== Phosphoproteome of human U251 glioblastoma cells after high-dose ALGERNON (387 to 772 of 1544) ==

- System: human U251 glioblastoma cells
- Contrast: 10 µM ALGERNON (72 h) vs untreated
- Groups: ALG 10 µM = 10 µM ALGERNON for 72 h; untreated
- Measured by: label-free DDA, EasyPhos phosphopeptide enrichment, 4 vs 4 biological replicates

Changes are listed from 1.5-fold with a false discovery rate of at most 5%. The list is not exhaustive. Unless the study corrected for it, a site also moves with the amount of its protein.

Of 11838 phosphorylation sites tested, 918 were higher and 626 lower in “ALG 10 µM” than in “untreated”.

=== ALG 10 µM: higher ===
- NUP133 S45 [Q8WUM0]  2.3x, 4/4 agree
- MKI67 S648 [P46013]  2.3x, 4/4 agree
- CDK1/CDK3 Y15 [P06493]  2.3x, 4/4 agree
- TNS3 S866 [Q68CZ2]  2.3x, 4/4 agree
- ANLN T194 [Q9NQW6]  2.3x, 4/4 agree
- YRDC S60 [Q86U90]  2.3x, 4/4 agree
- USP22 S237 [Q9UPT9]  2.3x, 4/4 agree
- OSBPL3 S425 [Q9H4L5]  2.3x, 3/3 agree
- CDC20 S51 [Q12834]  2.3x, 4/4 agree
- PRR11 S307 [Q96HE9]  2.3x, 4/4 agree
- AKAP12 S483 [Q02952]  2.3x, 4/4 agree
- CLK3 S9 [P49761]  2.3x, 3/3 agree
- ZNF592 S361 [Q92610]  2.3x, 3/3 agree
- NOP2 S786 [P46087]  2.3x, 4/4 agree
- C2orf49 T198 [Q9BVC5]  2.3x, 4/4 agree
- CDK1/CDK3 T14 [P06493]  2.3x, 4/4 agree
- TTK T33 [P33981]  2.3x, 4/4 agree
- MAPK1IP1L S15 [Q8NDC0]  2.3x, 4/4 agree
- RB1 S855 [P06400]  2.3x, 4/4 agree
- GTF2I S210 [P78347]  2.3x, 4/4 agree
- RRP1B S706 [Q14684]  2.3x, 4/4 agree
- TOP1 S10 [P11387]  2.3x, 4/4 agree
- MKI67 S507 and/or T525 [P46013]  2.2x, 4/4 agree
- TPD52L2 S12 [O43399]  2.2x, 4/4 agree
- OSBPL8 S68 [Q9BZF1]  2.2x, 4/4 agree
- FZR1 S138 [Q9UM11]  2.2x, 4/4 agree
- PRR11 S40 [Q96HE9]  2.2x, 4/4 agree
- LRP12 S755 [Q9Y561]  2.2x, 3/3 agree
- FANCD2 S592 [Q9BXW9]  2.2x, 4/4 agree
- GATAD2A S340 [Q86YP4]  2.2x, 3/3 agree
- MKI67 T1747 [P46013]  2.2x, 4/4 agree
- FTSJ3 S677 [Q8IY81]  2.2x, 4/4 agree
- MAP1B T2067 [P46821]  2.2x, 4/4 agree
- NES T384 [P48681]  2.2x, 4/4 agree
- MKI67 T347 [P46013]  2.2x, 4/4 agree
- MKI67 S538 and/or T543 [P46013]  2.2x, 4/4 agree
- YY2/YY1 T306 [O15391]  2.2x, 3/3 agree
- AKAP12 S514 [Q02952]  2.2x, 4/4 agree
- TPX2 T369 [Q9ULW0]  2.2x, 4/4 agree
- CDCA5 S75 [Q96FF9]  2.2x, 4/4 agree
- MCM7 S500 [P33993]  2.2x, 4/4 agree
- MAP7D1 S70 [Q3KQU3]  2.2x, 4/4 agree
- KCTD15 S35 [Q96SI1]  2.2x, 4/4 agree
- DPF2 T176 [Q92785]  2.2x, 3/3 agree
- IRS1 S307 [P35568]  2.2x, 4/4 agree
- CRYBG1 S489 [Q9Y4K1]  2.2x, 4/4 agree
- FANCD2 S1412 [Q9BXW9]  2.2x, 4/4 agree
- MKI67 T1383 [P46013]  2.2x, 4/4 agree
- DES/PRPH S414 [P17661]  2.2x, 2/2 agree
- DLGAP5 S725 [Q15398]  2.2x, 3/3 agree
- VAPB S206 [O95292]  2.2x, 4/4 agree
- PTTG2 S165 [Q9NZH5]  2.2x, 4/4 agree
- PPP1R13L S113 [Q8WUF5]  2.2x, 4/4 agree
- PPP1R13L S110 [Q8WUF5]  2.2x, 4/4 agree
- CLSPN S1289 [Q9HAW4]  2.2x, 3/3 agree
- ZFP36L2 S438 and/or S448 [P47974]  2.2x, 4/4 agree
- WDR43 S431 [Q15061]  2.2x, 4/4 agree
- PPP1R12C S509 [Q9BZL4]  2.2x, 4/4 agree
- NDE1 T246 [Q9NXR1]  2.2x, 4/4 agree
- DNMT1 S127 [P26358]  2.2x, 4/4 agree
- JAG1 S1210 [P78504]  2.2x, 4/4 agree
- EPB41L3 S55 [Q9Y2J2]  2.2x, 3/3 agree
- MKI67 T2231 [P46013]  2.2x, 4/4 agree
- SBNO1 S697 [A3KN83]  2.2x, 3/3 agree
- PRC1 S554 [O43663]  2.2x, 3/3 agree
- NCAPH S15 [Q15003]  2.2x, 3/3 agree
- UBAP2 S473 [Q5T6F2]  2.2x, 4/4 agree
- AIF1L S134 [Q9BQI0]  2.2x, 4/4 agree
- TTK S821 [P33981]  2.2x, 4/4 agree
- MKI67 T1775 [P46013]  2.2x, 3/3 agree
- MELK T460 [Q14680]  2.2x, 3/3 agree
- ANLN S182 [Q9NQW6]  2.2x, 4/4 agree
- TTF2 S460 [Q9UNY4]  2.2x, 4/4 agree
- CIC T1492 [Q96RK0]  2.2x, 4/4 agree
- ADD2 S617 [P35612]  2.2x, 4/4 agree
- EGFR T693 [P00533]  2.1x, 4/4 agree
- CENPF S821 [P49454]  2.1x, 4/4 agree
- IRS2 S388 [Q9Y4H2]  2.1x, 4/4 agree
- CRYBG1 S737 [Q9Y4K1]  2.1x, 4/4 agree
- ZC3H11A S758 [O75152]  2.1x, 3/3 agree
- ZYX S308 [Q15942]  2.1x, 4/4 agree
- TLN1 S425 [Q9Y490]  2.1x, 4/4 agree
- MAP4 S580 [P27816]  2.1x, 2/2 agree
- MKI67 S2299 [P46013]  2.1x, 4/4 agree
- RRP36 S73 [Q96EU6]  2.1x, 4/4 agree
- SUV39H1 S391 [O43463]  2.1x, 4/4 agree
- MKI67 T2212 [P46013]  2.1x, 3/3 agree
- LSM14B S106 [Q9BX40]  2.1x, 4/4 agree
- NECTIN3 S465 [Q9NQS3]  2.1x, 4/4 agree
- TOP2A S1247 [P11388]  2.1x, 4/4 agree
- MACF1 S7459 [H3BPE1]  2.1x, 4/4 agree
- TK1 S231 [P04183]  2.1x, 4/4 agree
- MDC1 T1343 [Q14676]  2.1x, 4/4 agree
- PPP1R13L T123 [Q8WUF5]  2.1x, 4/4 agree
- RIF1 S2260 [Q5UIP0]  2.1x, 4/4 agree
- IRF2BPL S657 [Q9H1B7]  2.1x, 4/4 agree
- TGFB1I1 T33 [O43294]  2.1x, 3/3 agree
- CDCA3 S68 [Q99618]  2.1x, 3/3 agree
- ADD2 S613 [P35612]  2.1x, 4/4 agree
- SGO1 S256 [Q5FBB7]  2.1x, 4/4 agree
- ZYX S281 [Q15942]  2.1x, 4/4 agree
- NUP35 S66 [Q8NFH5]  2.1x, 4/4 agree
- SON S154 [P18583]  2.1x, 4/4 agree
- IRS2 S391 [Q9Y4H2]  2.1x, 4/4 agree
- FZR1 T32 and/or S40 [Q9UM11]  2.1x, 3/3 agree
- NUP153 S619 [P49790]  2.1x, 4/4 agree
- MKI67 S264 [P46013]  2.1x, 3/3 agree
- CENPF S3079 [P49454]  2.1x, 4/4 agree
- CAMSAP1 S1052 [Q5T5Y3]  2.1x, 4/4 agree
- MACF1 T7343 [H3BPE1]  2.1x, 3/3 agree
- SLC19A1 S225 [P41440]  2.1x, 3/3 agree
- DNTTIP2 S117 [Q5QJE6]  2.1x, 3/3 agree
- MAP7D1 S460 [Q3KQU3]  2.1x, 4/4 agree
- ILRUN S215 [Q9H6K1]  2.1x, 4/4 agree
- PPP1R18 T199 [Q6NYC8]  2.1x, 4/4 agree
- MASTL T207 and/or T222 [Q96GX5]  2.1x, 3/3 agree
- NIFK S230 [Q9BYG3]  2.1x, 4/4 agree
- MKI67 S2505 [P46013]  2.1x, 2/2 agree
- ATXN2L S56 [Q8WWM7]  2.1x, 4/4 agree
- MAP7D1 T813 [Q3KQU3]  2.1x, 4/4 agree
- FLNB S2478 [O75369]  2.1x, 3/3 agree
- FOSL1 S74 [P15407]  2.1x, 4/4 agree
- GOLGA4 S78 [Q13439]  2.1x, 4/4 agree
- RACGAP1 S628 [Q9H0H5]  2.1x, 4/4 agree
- MKI67 S1071 [P46013]  2.1x, 4/4 agree
- NUP107 T82 [P57740]  2.1x, 4/4 agree
- NUP133 S50 [Q8WUM0]  2.1x, 4/4 agree
- MCM4 S26 [P33991]  2.1x, 4/4 agree
- KIF2A S140 [O00139]  2.1x, 4/4 agree
- MKI67 S357 [P46013]  2.1x, 4/4 agree
- NONO T450 [Q15233]  2.1x, 4/4 agree
- ZC3H18 S6 [Q86VM9]  2.1x, 3/3 agree
- ARFGEF1 S410 [Q9Y6D6]  2.1x, 3/3 agree
- SLC16A2 S532 [P36021]  2x, 4/4 agree
- MKI67 T1923 [P46013]  2x, 4/4 agree
- TP53BP1 S1673 [Q12888]  2x, 3/3 agree
- PKMYT1 S469 [Q99640]  2x, 4/4 agree
- FAM64A S131 [I3L419]  2x, 4/4 agree
- MAP4 T585 [P27816]  2x, 4/4 agree
- SNRK S390 [Q9NRH2]  2x, 4/4 agree
- CHAF1A S203 [Q13111]  2x, 3/3 agree
- ZYX S267 [Q15942]  2x, 4/4 agree
- SNRPC S17 [P09234]  2x, 4/4 agree
- TOR1AIP2 S163 [Q8NFQ8]  2x, 3/3 agree
- TOP2A S1213 [P11388]  2x, 4/4 agree
- MKI67 T2085 [P46013]  2x, 4/4 agree
- TOM1 S462 [O60784]  2x, 2/2 agree
- LMNB2 S37 [Q03252]  2x, 4/4 agree
- TTK S281 [P33981]  2x, 4/4 agree
- RB1 S795 [P06400]  2x, 4/4 agree
- LMNB2 T34 [Q03252]  2x, 4/4 agree
- HJURP S448 [Q8NCD3]  2x, 4/4 agree
- MKI67 T1557 [P46013]  2x, 4/4 agree
- DIS3L2 S31 [Q8IYB7]  2x, 4/4 agree
- MED1 S1207 [Q15648]  2x, 4/4 agree
- MED1 T1215 [Q15648]  2x, 4/4 agree
- ERCC6L T813 [Q2NKX8]  2x, 4/4 agree
- PPP1R18 S368 [Q6NYC8]  2x, 4/4 agree
- GTF2I T703 [P78347]  2x, 4/4 agree
- NMNAT1 S117 [Q9HAN9]  2x, 4/4 agree
- RTF1 S697 [Q92541]  2x, 3/3 agree
- RIF1 S2161 [Q5UIP0]  2x, 4/4 agree
- LIN54 T280 [Q6MZP7]  2x, 4/4 agree
- NUP50 S221 [Q9UKX7]  2x, 3/3 agree
- DUT S99 [P33316]  2x, 4/4 agree
- DTL S425 [Q9NZJ0]  2x, 3/3 agree
- PSRC1 S65 and/or S70 [Q6PGN9]  2x, 4/4 agree
- FAM50A S165 [Q14320]  2x, 4/4 agree
- HMMR S20 [O75330]  2x, 4/4 agree
- CEP55 S436 [Q53EZ4]  2x, 4/4 agree
- CENPF S2900 [P49454]  2x, 4/4 agree
- MKI67 S1679 [P46013]  2x, 4/4 agree
- ZC3H11A S495 [O75152]  2x, 4/4 agree
- CLCC1 S524 [Q96S66]  2x, 2/2 agree
- CLCC1 S532 [Q96S66]  2x, 2/2 agree
- PMS2CL S50 [Q68D20]  2x, 4/4 agree
- CLSPN S83 [Q9HAW4]  2x, 4/4 agree
- GTSE1 S594 [Q9NYZ3]  2x, 4/4 agree
- MAP4 S827 [P27816]  2x, 4/4 agree
- TICRR T1307 [Q7Z2Z1]  2x, 4/4 agree
- STAT5B S193 [P51692]  2x, 4/4 agree
- DST T7440 [Q03001]  2x, 4/4 agree
- IRS1 S3 [P35568]  2x, 3/3 agree
- NOLC1 S643 [Q14978]  2x, 4/4 agree
- MKI67 S1207 [P46013]  2x, 4/4 agree
- EHBP1 S964 [Q8NDI1]  2x, 4/4 agree
- KIF4A S801 [O95239]  2x, 4/4 agree
- THADA S560 [Q6YHU6]  2x, 3/3 agree
- CRTC2 T501 [Q53ET0]  2x, 4/4 agree
- FTSJ3 S688 [Q8IY81]  2x, 4/4 agree
- PPP1R18 S195 [Q6NYC8]  2x, 4/4 agree
- TOP2A S1106 [P11388]  2x, 4/4 agree
- NDC1 T414 [Q9BTX1]  2x, 3/3 agree

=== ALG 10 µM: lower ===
- SIPA1L2 S194 [Q9P2F8]  2.2x, 4/4 agree
- AHCTF1 S1222 [Q8WYP5]  2.2x, 4/4 agree
- MAP1A S1146 [P78559]  2.2x, 4/4 agree
- GEM S289 [P55040]  2.2x, 4/4 agree
- USP20 S394 [Q9Y2K6]  2.2x, 4/4 agree
- MARF1 S760 [Q9Y4F3]  2.1x, 3/3 agree
- NPM1 S227 [P06748]  2.1x, 4/4 agree
- CDH11 S788 [P55287]  2.1x, 4/4 agree
- BCAS3 S480 [Q9H6U6]  2.1x, 3/3 agree
- BCAS3 S488 [Q9H6U6]  2.1x, 3/3 agree
- GLCCI1 S345 and/or T350 [Q86VQ1]  2.1x, 2/2 agree
- REPIN1 S329 [Q9BWE0]  2.1x, 4/4 agree
- RBBP6 S772 [Q7Z6E9]  2.1x, 4/4 agree
- SFMBT1 S767 and/or S775 [Q9UHJ3]  2.1x, 4/4 agree
- FAM110B S173 [Q8TC76]  2.1x, 3/3 agree
- PDZRN3 S774 [Q9UPQ7]  2.1x, 4/4 agree
- SPP1 T185 [P10451]  2.1x, 3/3 agree
- MAP1A S2259 [P78559]  2.1x, 4/4 agree
- NRBP1 T433 [Q9UHY1]  2.1x, 3/3 agree
- BCLAF1 S385 [Q9NYF8]  2.1x, 4/4 agree
- RPRD1A S156 [Q96P16]  2.1x, 2/2 agree
- FMN2 S110 and/or S113 [Q9NZ56]  2.1x, 3/3 agree
- PSD3 S1020 [Q9NYI0]  2.1x, 3/3 agree
- PLEC S4613 [Q15149]  2.1x, 4/4 agree
- TGOLN2 S224 [O43493]  2.1x, 4/4 agree
- CHAMP1 S476 [Q96JM3]  2.1x, 2/2 agree
- TP53BP1 S301 [Q12888]  2.1x, 3/3 agree
- GOLM2 S366 [Q6P4E1]  2.1x, 4/4 agree
- TNKS1BP1 S353 [Q9C0C2]  2.1x, 3/3 agree
- HDGF S206 [P51858]  2.1x, 4/4 agree
- MCC S118 [P23508]  2.1x, 4/4 agree
- EZH2 S363 [Q15910]  2.1x, 4/4 agree
- DCP1A S525 [Q9NPI6]  2.1x, 4/4 agree
- RIN1 S337 [Q13671]  2.1x, 4/4 agree
- ARHGAP35 S985 [Q9NRY4]  2.1x, 3/3 agree
- EPB41L1 S437 [Q9H4G0]  2.1x, 3/3 agree
- MAP1A S986 [P78559]  2.1x, 4/4 agree
- RIN1 S333 [Q13671]  2.1x, 4/4 agree
- XRCC1 T453 [P18887]  2.1x, 4/4 agree
- FMN2 S396 [Q9NZ56]  2x, 2/2 agree
- AFF4 S706 [Q9UHB7]  2x, 4/4 agree
- B4GALT1 S74 [P15291]  2x, 4/4 agree
- AHNAK S93 [Q09666]  2x, 4/4 agree
- DPF2 S244 [Q92785]  2x, 2/2 agree
- TMEM132A S529 [Q24JP5]  2x, 3/3 agree
- CCDC88A S233 [Q3V6T2]  2x, 2/2 agree
- RETREG3 T440 [Q86VR2]  2x, 4/4 agree
- AHNAK S5752 [Q09666]  2x, 4/4 agree
- PHLDB2 S157 [Q86SQ0]  2x, 3/3 agree
- AFAP1 S282 [Q8N556]  2x, 3/3 agree
- NES S746 [P48681]  2x, 4/4 agree
- JUND S255 [P17535]  2x, 2/2 agree
- NCOR2 S149 and/or S152 [Q9Y618]  2x, 4/4 agree
- PLEKHA4 S229 and/or S241 [Q9H4M7]  2x, 2/2 agree
- SYNM S429 [O15061]  2x, 2/2 agree
- ARHGEF17 S527 [Q96PE2]  2x, 4/4 agree
- AKAP12 S612 [Q02952]  2x, 4/4 agree
- ZC3H14 S515 [Q6PJT7]  2x, 3/3 agree
- KCTD12 S176 [Q96CX2]  2x, 4/4 agree
- CNOT2 S170 [Q9NZN8]  2x, 2/2 agree
- TP53BP1 S525 [Q12888]  2x, 4/4 agree
- MCC S828 [P23508]  2x, 2/2 agree
- GRIPAP1 S688 [Q4V328]  2x, 3/3 agree
- AFF4 S814 [Q9UHB7]  2x, 3/3 agree
- KDM2B T493 [Q8NHM5]  2x, 2/2 agree
- SRRT T544 [Q9BXP5]  2x, 2/2 agree
- PDE4D S754 [Q08499]  2x, 2/2 agree
- EEF2K S27 and/or S31 [O00418]  2x, 4/4 agree
- NUCB1 S369 [Q02818]  2x, 4/4 agree
- DOCK10 S1318 [Q96BY6]  2x, 4/4 agree
- DOCK10 S1322 [Q96BY6]  2x, 4/4 agree
- MAP1A S2238 [P78559]  2x, 4/4 agree
- ARHGAP23 S623 [Q9P227]  2x, 4/4 agree
- FAM53B S167 [Q14153]  1.9x, 4/4 agree
- AFF4 S1043 [Q9UHB7]  1.9x, 4/4 agree
- ATXN1 S238 [P54253]  1.9x, 4/4 agree
- DCP1A S353 [Q9NPI6]  1.9x, 4/4 agree
- MAP1B S1421 [P46821]  1.9x, 4/4 agree
- GOLM2 S233 [Q6P4E1]  1.9x, 4/4 agree
- EPB41L1 S466 [Q9H4G0]  1.9x, 4/4 agree
- GRAMD4 S28 [Q6IC98]  1.9x, 3/3 agree
- GRAMD4 S24 [Q6IC98]  1.9x, 3/3 agree
- RABL6 S641 [Q3YEC7]  1.9x, 4/4 agree
- PLEKHG1 S1165 [Q9ULL1]  1.9x, 2/2 agree
- TOP2B S1581 [Q02880]  1.9x, 4/4 agree
- GTF3C4 S611 [Q9UKN8]  1.9x, 2/2 agree
- AFF4 S703 [Q9UHB7]  1.9x, 4/4 agree
- DCP1B S448 [Q8IZD4]  1.9x, 4/4 agree
- AR S96 [P10275]  1.9x, 4/4 agree
- GSE1 S826 and/or S828 [Q14687]  1.9x, 4/4 agree
- CSTF2 S524 [P33240]  1.9x, 4/4 agree
- NIPBL S280 and/or S284 [Q6KC79]  1.9x, 3/3 agree
- CTNND1 S269 [O60716]  1.9x, 4/4 agree
- MIA3 S407 [Q5JRA6]  1.9x, 4/4 agree
- MCC S120 [P23508]  1.9x, 4/4 agree
- SP100 S18 [P23497]  1.9x, 3/3 agree
- GOLM2 S374 [Q6P4E1]  1.9x, 4/4 agree
- EPB41L2 S683 [O43491]  1.9x, 4/4 agree
- THRAP3 S315 [Q9Y2W1]  1.9x, 4/4 agree
- SEPT7 T406 [E7ES33]  1.9x, 4/4 agree
- INTS3 S502 [Q68E01]  1.9x, 3/3 agree
- HNRNPUL2 S168 [Q1KMD3]  1.9x, 4/4 agree
- VCL S579 [P18206]  1.9x, 4/4 agree
- MAP1A S909 [P78559]  1.9x, 4/4 agree
- CTNND1 S252 [O60716]  1.9x, 4/4 agree
- JADE2 S15 [D6R9B8]  1.9x, 3/3 agree
- PACSIN3 S354 [Q9UKS6]  1.9x, 4/4 agree
- ZCCHC8 S598 [Q6NZY4]  1.9x, 3/3 agree
- RCOR3 S372 and/or S375 and/or T376 [Q9P2K3]  1.9x, 4/4 agree
- KIF13B S1410 [Q9NQT8]  1.9x, 4/4 agree
- CD44 S179 [P16070]  1.9x, 2/2 agree
- ARHGEF17 S507 [Q96PE2]  1.9x, 2/2 agree
- ATXN2L S684 [Q8WWM7]  1.9x, 4/4 agree
- MAP1A S1288 [P78559]  1.9x, 2/2 agree
- HOMER3 S256 [Q9NSC5]  1.9x, 4/4 agree
- TGOLN2 S314 [O43493]  1.9x, 4/4 agree
- SPP1 S219 [P10451]  1.9x, 4/4 agree
- TP53BP1 S674 [Q12888]  1.9x, 3/3 agree
- SIPA1L2 S1488 [Q9P2F8]  1.9x, 3/3 agree
- LATS1 T246 [O95835]  1.9x, 3/3 agree
- CXADR S332 [P78310]  1.9x, 4/4 agree
- ELMO1 S344 [Q92556]  1.9x, 3/3 agree
- DENND4C S1293 [Q5VZ89]  1.9x, 4/4 agree
- VAMP4 S30 [O75379]  1.9x, 4/4 agree
- DCLK1 S337 [O15075]  1.9x, 4/4 agree
- BAIAP2 T340 [Q9UQB8]  1.9x, 3/3 agree
- SRSF10 S160 [O75494]  1.9x, 4/4 agree
- SRSF10 S158 [O75494]  1.9x, 4/4 agree
- FILIP1L S1049 [Q4L180]  1.9x, 4/4 agree
- MAP1A S1797 [P78559]  1.9x, 4/4 agree
- MAP1A S1600 [P78559]  1.9x, 4/4 agree
- EIF4ENIF1 S587 [Q9NRA8]  1.9x, 4/4 agree
- MAP1A S1801 [P78559]  1.9x, 4/4 agree
- RBM12B T100 and/or S101 [Q8IXT5]  1.8x, 4/4 agree
- EPB41L1 S461 [Q9H4G0]  1.8x, 4/4 agree
- TP53BP1 S294 [Q12888]  1.8x, 4/4 agree
- NDRG1 S330 [Q92597]  1.8x, 4/4 agree
- PRKAR1A S77 [P10644]  1.8x, 4/4 agree
- ULK1 T660 [O75385]  1.8x, 4/4 agree
- HMGN1 S86 [P05114]  1.8x, 4/4 agree
- OGFR S537 [Q9NZT2]  1.8x, 4/4 agree
- ANXA2 S127 [P07355]  1.8x, 4/4 agree
- APBA1 S242 [Q02410]  1.8x, 4/4 agree
- SRPK2 S10 [P78362]  1.8x, 4/4 agree
- PHF21A S447 [Q96BD5]  1.8x, 2/2 agree
- RASAL2 S841 [Q9UJF2]  1.8x, 4/4 agree
- YTHDC2 S1221 [Q9H6S0]  1.8x, 4/4 agree
- SIPA1L1 S255 [O43166]  1.8x, 4/4 agree
- SH3BP4 S279 [Q9P0V3]  1.8x, 4/4 agree
- STIM1 S618 [Q13586]  1.8x, 4/4 agree
- MAP1A S644 [P78559]  1.8x, 4/4 agree
- NDRG1 S362 [Q92597]  1.8x, 3/3 agree
- TCEAL3 S125 [Q969E4]  1.8x, 4/4 agree
- GLCE S73 [O94923]  1.8x, 3/3 agree
- FOSL2 S16 [P15408]  1.8x, 2/2 agree
- RAPGEF2 S1022 [Q9Y4G8]  1.8x, 3/3 agree
- SHROOM3 S1221 [Q8TF72]  1.8x, 3/3 agree
- TP53BP1 S662 [Q12888]  1.8x, 3/3 agree
- TP53BP1 S660 [Q12888]  1.8x, 3/3 agree
- TP53BP1 S659 [Q12888]  1.8x, 3/3 agree
- AKT1S1 S183 [Q96B36]  1.8x, 4/4 agree
- ABCC1 S921 [P33527]  1.8x, 4/4 agree
- DCLK1 S352 [O15075]  1.8x, 4/4 agree
- PTDSS2 S16 [Q9BVG9]  1.8x, 4/4 agree
- ABLIM1 S352 [O14639]  1.8x, 4/4 agree
- PRICKLE1 S624 [Q96MT3]  1.8x, 4/4 agree
- MAP1A S2147 [P78559]  1.8x, 3/3 agree
- EIF4G3 S1409 [O43432]  1.8x, 2/2 agree
- CTNND1 S899 [O60716]  1.8x, 4/4 agree
- ZBTB7A S549 [O95365]  1.8x, 4/4 agree
- SLC38A10 S685 [Q9HBR0]  1.8x, 4/4 agree
- ZSWIM8 S1153 [A7E2V4]  1.8x, 2/2 agree
- BTF3 S158 [P20290]  1.8x, 2/2 agree
- TTC7A S51 [Q9ULT0]  1.8x, 4/4 agree
- PPP1R10 S545 [Q96QC0]  1.8x, 4/4 agree
- LDLRAD2 S217 [Q5SZI1]  1.8x, 2/2 agree
- RASAL2 S739 [Q9UJF2]  1.8x, 4/4 agree
- LIMCH1 S718 [Q9UPQ0]  1.8x, 4/4 agree
- HNRNPUL2 T165 [Q1KMD3]  1.8x, 4/4 agree
- SRSF10 S249 and/or S251 [O75494]  1.8x, 3/3 agree
- CDH6 S786 [P55285]  1.8x, 4/4 agree
- ABLIM1 S655 [O14639]  1.8x, 4/4 agree
- BCLAF3 S80 [A2AJT9]  1.8x, 4/4 agree
- PRP4K S437 [Q13523]  1.8x, 3/3 agree
- WDR77 T5 [Q9BQA1]  1.8x, 4/4 agree
- SLC49A4 S26 [Q96SL1]  1.8x, 3/3 agree
- RASAL2 S736 [Q9UJF2]  1.8x, 4/4 agree
- RABL6 S640 [Q3YEC7]  1.8x, 4/4 agree
- NDRG1 S333 [Q92597]  1.8x, 4/4 agree
- SLC9A6 S621 [Q92581]  1.8x, 3/3 agree
- PABIR1 S143 and/or S147 [Q96E09]  1.8x, 4/4 agree
- DTX3L S221 [Q8TDB6]  1.8x, 4/4 agree
- CTDP1 S740 [Q9Y5B0]  1.8x, 4/4 agree